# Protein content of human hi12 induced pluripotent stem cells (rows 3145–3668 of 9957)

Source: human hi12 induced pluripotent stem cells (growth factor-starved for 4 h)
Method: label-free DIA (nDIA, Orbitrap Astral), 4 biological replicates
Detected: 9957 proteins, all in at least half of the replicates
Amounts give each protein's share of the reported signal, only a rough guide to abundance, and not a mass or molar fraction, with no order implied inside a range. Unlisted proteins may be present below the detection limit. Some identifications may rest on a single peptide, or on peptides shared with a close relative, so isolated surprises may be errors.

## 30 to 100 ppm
ABCB6 [Q9NP58]
ABCC3 [O15438]
ABHD11 [Q8NFV4]
ABT1 [Q9ULW3]
ACOT8 [O14734]
ACP2 [P11117]
ACTR10 [Q9NZ32]
ADA [P00813]
ADNP [Q9H2P0]
AIDA [Q96BJ3]
AKAP1 [Q92667]
ALAD [P13716]
ALDH16A1 [Q8IZ83]
ALG1 [Q9BT22]
ALG5 [Q9Y673]
ALPL [P05186]
ANAPC1 [Q9H1A4]
ANAPC4 [Q9UJX5]
ANKFY1 [Q9P2R3]
ANKHD1 [Q8IWZ3]
ANKS1A [Q92625]
ANLN [Q9NQW6]
AP1G2 [O75843]
AP1S2 [P56377]
APOO [Q9BUR5]
ARG2 [P78540]
ARID2 [Q68CP9]
ARMC1 [Q9NVT9]
ARMCX1 [Q9P291]
ARPIN [Q7Z6K5]
ASDURF [L0R819]
ASH2L [Q9UBL3]
ASPSCR1 [Q9BZE9]
ATF7IP [Q6VMQ6]
ATG4B [Q9Y4P1]
ATG7 [O95352]
ATG9A [Q7Z3C6]
ATP6V0A2 [Q9Y487]
ATPAF1 [Q5TC12]
ATRAID [Q6UW56]
ATRX [P46100]
ATXN2 [Q99700]
AVL9 [Q8NBF6]
BABAM2 [Q9NXR7]
BAZ2A [Q9UIF9]
BCL10 [O95999]
BCR [P11274]
BLOC1S2 [Q6QNY1]
BRD1 [O95696]
BST1 [Q10588]
BUD23 [O43709]
C1D [Q13901]
CA14 [Q9ULX7]
CAMK2G [Q13555]
CARMIL1 [Q5VZK9]
CARNMT1 [Q8N4J0]
CAST [P20810]
CCDC137 [Q6PK04]
CCDC50 [Q8IVM0]
CCDC51 [Q96ER9]
CCNA2 [P20248]
CCNB2 [O95067]
CCS [O14618]
CD101 [Q93033]
CD63 [P08962]
CDC42BPB [Q9Y5S2]
CDK5RAP3 [Q96JB5]
CDKN2AIP [Q9NXV6]
CDS2 [O95674]
CEMIP2 [Q9UHN6]
CEP131 [Q9UPN4]
CEP43 [O95684]
CHAF1A [Q13111]
CHMP3 [Q9Y3E7]
CHUK [O15111]
CIT [O14578]
CLASP2 [O75122]
CLCC1 [Q96S66]
CMSS1 [Q9BQ75]
COA7 [Q96BR5]
COG6 [Q9Y2V7]
COIL [P38432]
COL6A1 [P12109]
COMMD10 [Q9Y6G5]
COQ5 [Q5HYK3]
COQ9 [O75208]
CORO2A [Q92828]
COX15 [Q7KZN9]
COX20 [Q5RI15]
CPSF4 [O95639]
CREBBP [Q92793]
CRIP2 [P52943]
CROCC [Q5TZA2]
CRYZL1 [O95825]
CSNK1D [P48730]
CSNK1E [P49674]
CTDSPL2 [Q05D32]
CTSK [P43235]
CTSL [P07711]
CTTNBP2NL [Q9P2B4]
CUL5 [Q93034]
CWC27 [Q6UX04]
CYBA [P13498]
DBT [P11182]
DCAF7 [P61962]
DCTN5 [Q9BTE1]
DDX31 [Q9H8H2]
DECR2 [Q9NUI1]
DENND10P1 [Q6NSW5]
DESI1 [Q6ICB0]
DHX16 [O60231]
DNAAF10 [Q96MX6]
DNAJB12 [Q9NXW2]
DOCK1 [Q14185]
DOCK7 [Q96N67]
DPYSL4 [O14531]
DUS2 [Q9NX74]
DYNLT1 [P63172]
EARS2 [Q5JPH6]
EHMT1 [Q9H9B1]
ENPP1 [P22413]
EPB41 [P11171]
EPB41L3 [Q9Y2J2]
EPDR1 [Q9UM22]
ERAL1 [O75616]
ERCC2 [P18074]
EXOC2 [Q96KP1]
EXOC7 [Q9UPT5]
EXOC8 [Q8IYI6]
EXOSC5 [Q9NQT4]
EYA3 [Q99504]
FADD [Q13158]
FAM120A [Q9NZB2]
FARP1 [Q9Y4F1]
FASTKD2 [Q9NYY8]
FBXO2 [Q9UK22]
FBXO22 [Q8NEZ5]
FCF1 [Q9Y324]
FHL1 [Q13642]
FMNL2 [Q96PY5]
FRG1 [Q14331]
FSTL1 [Q12841]
FUCA1 [P04066]
GABARAPL1 [Q9H0R8]
GABARAPL2 [P60520]
GALE [Q14376]
GAN [Q9H2C0]
GATB [O75879]
GBE1 [Q04446]
GCC1 [Q96CN9]
GDAP1 [Q8TB36]
GEMIN2 [O14893]
GEMIN6 [Q8WXD5]
GGCX [P38435]
GHITM [Q9H3K2]
GINS3 [Q9BRX5]
GLT1D1 [Q96MS3]
GMPR2 [Q9P2T1]
GOLGA7 [Q7Z5G4]
GOLGB1 [Q14789]
GOLPH3 [Q9H4A6]
GPR89A/GPR89B [B7ZAQ6]
GRIPAP1 [Q4V328]
GSK3B [P49841]
GSKIP [Q9P0R6]
GSTT2 [P0CG29]
GSTZ1 [O43708]
GTF2B [Q00403]
GTF2H2 [Q13888]
GTSE1 [Q9NYZ3]
HAUS4 [Q9H6D7]
HECTD3 [Q5T447]
HECTD4 [Q9Y4D8]
HERC2 [O95714]
HEXA [P06865]
HIF1AN [Q9NWT6]
HLA-C [P10321]
HLTF [Q14527]
HMGCL [P35914]
HNRNPH2 [P55795]
HSDL1 [Q3SXM5]
HSDL2 [Q6YN16]
ID1 [P41134]
IGDCC4 [Q8TDY8]
IGSF8 [Q969P0]
INTS1 [Q8N201]
INTS13 [Q9NVM9]
INTS3 [Q68E01]
INTS5 [Q6P9B9]
INTS7 [Q9NVH2]
IRF2BP2 [Q7Z5L9]
ISY1 [Q9ULR0]
ITPR3 [Q14573]
KCTD12 [Q96CX2]
KDSR [Q06136]
KEAP1 [Q14145]
KGD4 [P82909]
KIF1C [O43896]
KIF4A [O95239]
KIN [O60870]
KPNA1 [P52294]
KRAS [P01116]
KRT1 [P04264]
KRT13 [P13646]
L1CAM [P32004]
LACTB [P83111]
LACTB2 [Q53H82]
LAMB1 [P07942]
LBH [Q53QV2]
LDLR [P01130]
LGALS3BP [Q08380]
LGALSL [Q3ZCW2]
LHX3 [Q9UBR4]
LLGL1 [Q15334]
LLGL2 [Q6P1M3]
LMO7 [Q8WWI1]
LPCAT3 [Q6P1A2]
LRRC8A [Q8IWT6]
LRRFIP2 [Q9Y608]
LYN [P07948]
MAGT1 [Q9H0U3]
MAN2C1 [Q9NTJ4]
MANSC4 [A6NHS7]
MAP2K3 [P46734]
MAP2K6 [P52564]
MAPK10 [P53779]
MB21D2 [Q8IYB1]
MCL1 [Q07820]
MCRIP1 [C9JLW8]
MEAK7 [Q6P9B6]
MED1 [Q15648]
METTL1 [Q9UBP6]
MFAP1 [P55081]
MFF [Q9GZY8]
MFN1 [Q8IWA4]
MFN2 [O95140]
MGAT2 [Q10469]
MIA3 [Q5JRA6]
MICALL1 [Q8N3F8]
MIEN1 [Q9BRT3]
MIOS [Q9NXC5]
MIPEP [Q99797]
MMAB [Q96EY8]
MME [P08473]
MMTAG2 [Q9BU76]
MOB4 [Q9Y3A3]
MON2 [Q7Z3U7]
MPI [P34949]
MRPL13 [Q9BYD1]
MRPL27 [Q9P0M9]
MRPL30 [Q8TCC3]
MRPL32 [Q9BYC8]
MRPL41 [Q8IXM3]
MRPL53 [Q96EL3]
MRPL55 [Q7Z7F7]
MRPS18A [Q9NVS2]
MRPS26 [Q9BYN8]
MRPS6 [P82932]
MRRF [Q96E11]
MSI1 [O43347]
MTHFSD [Q2M296]
MTMR2 [Q13614]
MTR [Q99707]
MTX1 [Q13505]
NAA40 [Q86UY6]
NAF1 [Q96HR8]
NCBP3 [Q53F19]
NCKIPSD [Q9NZQ3]
NDRG2 [Q9UN36]
NDUFA3 [O95167]
NDUFA6 [P56556]
NDUFA7 [O95182]
NDUFB2 [O95178]
NEU1 [Q99519]
NFATC2IP [Q8NCF5]
NFYB [P25208]
NHLRC2 [Q8NBF2]
NIPSNAP3A [Q9UFN0]
NIT1 [Q86X76]
NMD3 [Q96D46]
NME4 [O00746]
NOM1 [Q5C9Z4]
NPC2 [P61916]
NUDCD3 [Q8IVD9]
NUDT10 [Q8NFP7]
NUDT4 [Q9NZJ9]
NUF2 [Q9BZD4]
OARD1 [Q9Y530]
OAS3 [Q9Y6K5]
OGFOD1 [Q8N543]
ORC2 [Q13416]
ORC3 [Q9UBD5]
OSBPL8 [Q9BZF1]
OSTC [Q9NRP0]
P3H3 [Q8IVL6]
PALD1 [Q9ULE6]
PATL1 [Q86TB9]
PCCB [P05166]
PCYT2 [Q99447]
PDCD2L [Q9BRP1]
PDCL [Q13371]
PDLIM2 [Q96JY6]
PDP1 [Q9P0J1]
PDZD11 [Q5EBL8]
PI4K2A [Q9BTU6]
PIGK [Q92643]
PIGS [Q96S52]
PINX1 [Q96BK5]
PIPOX [Q9P0Z9]
PKN2 [Q16513]
PLEKHA5 [Q9HAU0]
PLEKHO2 [Q8TD55]
PLS1 [Q14651]
PLXNB3 [Q9ULL4]
PMS1 [P54277]
PNISR [Q8TF01]
PNPLA6 [Q8IY17]
POFUT1 [Q9H488]
POGZ [Q7Z3K3]
POLE [Q07864]
POLG2 [Q9UHN1]
POLR1F [Q3B726]
POLR2D [O15514]
POLR3C [Q9BUI4]
POLR3E [Q9NVU0]
POM121C [A8CG34]
PON2 [Q15165]
PPFIBP1 [Q86W92]
PPFIBP2 [Q8ND30]
PPP1R18 [Q6NYC8]
PPP6R1 [Q9UPN7]
PRC1 [O43663]
PRKAG1 [P54619]
PRKAG2 [Q9UGJ0]
PRR36 [Q9H6K5]
PSRC1 [Q6PGN9]
PTAR1 [Q7Z6K3]
PTGIS [Q16647]
PTPN14 [Q15678]
PUDP [Q08623]
PYCR3 [Q53H96]
QTRT2 [Q9H974]
RAB11FIP1 [Q6WKZ4]
RAB12 [Q6IQ22]
RAB17 [Q9H0T7]
RAB23 [Q9ULC3]
RAB25 [P57735]
RAB27A [P51159]
RAB33B [Q9H082]
RAB5IF [Q9BUV8]
RAD18 [Q9NS91]
RB1 [P06400]
RBBP6 [Q7Z6E9]
RBM15B [Q8NDT2]
RBM19 [Q9Y4C8]
RBM7 [Q9Y580]
RBMS2 [Q15434]
RCOR1 [Q9UKL0]
RFX1 [P22670]
RIOK1 [Q9BRS2]
RIOX2 [Q8IUF8]
RNF181 [Q9P0P0]
RNF2 [Q99496]
RNF213 [Q63HN8]
RP2 [O75695]
RPIA [P49247]
RPP38 [P78345]
RPS6KA3 [P51812]
RRP36 [Q96EU6]
RWDD1 [Q9H446]
S100A4 [P26447]
SCAF11 [Q99590]
SCAF8 [Q9UPN6]
SCAMP2 [O15127]
SCOC [Q9UIL1]
SDF2 [Q99470]
SDF2L1 [Q9HCN8]
SEC16A [O15027]
SERPINB1 [P30740]
SFN [P31947]
SFRP1 [Q8N474]
SFSWAP [Q12872]
SH3BP4 [Q9P0V3]
SH3GL2 [Q99962]
SHC1 [P29353]
SIGMAR1 [Q99720]
SIRT1 [Q96EB6]
SKIC2 [Q15477]
SKIC3 [Q6PGP7]
SLC25A10 [Q9UBX3]
SLC2A3 [P11169]
SLC39A6 [Q13433]
SLC44A2 [Q8IWA5]
SLC4A1AP [Q9BWU0]
SLC7A5P1 [Q8MH63]
SMAD9 [O15198]
SMAP1 [Q8IYB5]
SMARCAD1 [Q9H4L7]
SNAPIN [O95295]
SNRNP27 [Q8WVK2]
SNX17 [Q15036]
SPARC [P09486]
SPATC1L [Q9H0A9]
SPECC1L [Q69YQ0]
SRC [P12931]
SRFBP1 [Q8NEF9]
SRPK2 [P78362]
SSBP3 [Q9BWW4]
SSNA1 [O43805]
SSR3 [Q9UNL2]
SSU72 [Q9NP77]
STAM [Q92783]
STAM2 [O75886]
STAU2 [Q9NUL3]
STK25 [O00506]
STX12 [Q86Y82]
STX8 [Q9UNK0]
STXBP1 [P61764]
STXBP2 [Q15833]
SUGP1 [Q8IWZ8]
SUN1 [O94901]
SUPV3L1 [Q8IYB8]
SYNE2 [Q8WXH0]
TAF9 [Q16594]
TARBP2 [Q15633]
TARS2 [Q9BW92]
TBC1D13 [Q9NVG8]
TBC1D17 [Q9HA65]
TBC1D9B [Q66K14]
TBK1 [Q9UHD2]
TBL2 [Q9Y4P3]
TCAF1 [Q9Y4C2]
TCEAL4 [Q96EI5]
TDP2 [O95551]
TELO2 [Q9Y4R8]
TFIP11 [Q9UBB9]
TGS1 [Q96RS0]
TH [P07101]
THADA [Q6YHU6]
THBS1 [P07996]
THNSL1 [Q8IYQ7]
TIMM10 [P62072]
TIMM17B [O60830]
TIMM22 [Q9Y584]
TK1 [P04183]
TLE3 [Q04726]
TM9SF1 [O15321]
TMED1 [Q13445]
TMED4 [Q7Z7H5]
TMEM258 [P61165]
TMEM30A [Q9NV96]
TMEM50A [O95807]
TMEM87A [Q8NBN3]
TMPRSS9 [Q7Z410]
TMT1A [Q9H8H3]
TMUB1 [Q9BVT8]
TOE1 [Q96GM8]
TOGARAM2 [Q6ZUX3]
TOMM6 [Q96B49]
TOR1AIP2 [Q8NFQ8]
TP53BP2 [Q13625]
TP53I11 [O14683]
TP53RK [Q96S44]
TPRKB [Q9Y3C4]
TRAPPC1 [Q9Y5R8]
TRAPPC5 [Q8IUR0]
TRIM27 [P14373]
TRIP4 [Q15650]
TRIQK [Q629K1]
TRMT1L [Q7Z2T5]
TRMT6 [Q9UJA5]
TRMT61A [Q96FX7]
TRRAP [Q9Y4A5]
TRUB1 [Q8WWH5]
TSEN34 [Q9BSV6]
TSG101 [Q99816]
TTC27 [Q6P3X3]
TTI2 [Q6NXR4]
TUBGCP3 [Q96CW5]
UBE3C [Q15386]
UBL4A [P11441]
UBXN4 [Q92575]
UFSP2 [Q9NUQ7]
UPF3B [Q9BZI7]
UQCRFS1 [P47985]
USP19 [O94966]
USP47 [Q96K76]
USP48 [Q86UV5]
USP49 [Q70CQ1]
UTP25 [Q68CQ4]
UTP6 [Q9NYH9]
VAC14 [Q08AM6]
VAMP7 [P51809]
VIPAS39 [Q9H9C1]
VMP1 [Q96GC9]
VPS16 [Q9H269]
VPS18 [Q9P253]
VPS26B [Q4G0F5]
VPS28 [Q9UK41]
VPS52 [Q8N1B4]
VTI1B [Q9UEU0]
VWA8 [A3KMH1]
WASH3P/WASH2P [C4AMC7]
WDR11 [Q9BZH6]
WDR44 [Q5JSH3]
WDR55 [Q9H6Y2]
WDR6 [Q9NNW5]
WDR70 [Q9NW82]
WNK1 [Q9H4A3]
WTAP [Q15007]
XAB2 [Q9HCS7]
XPO4 [Q9C0E2]
YTHDC2 [Q9H6S0]
YY1 [P25490]
ZC3H18 [Q86VM9]
ZC3H4 [Q9UPT8]
ZMAT2 [Q96NC0]
ZNF217 [O75362]
ZNF281 [Q9Y2X9]
ZNF593 [O00488]
ZNF622 [Q969S3]
ZPR1 [O75312]
ZRANB2 [O95218]
ZWILCH [Q9H900]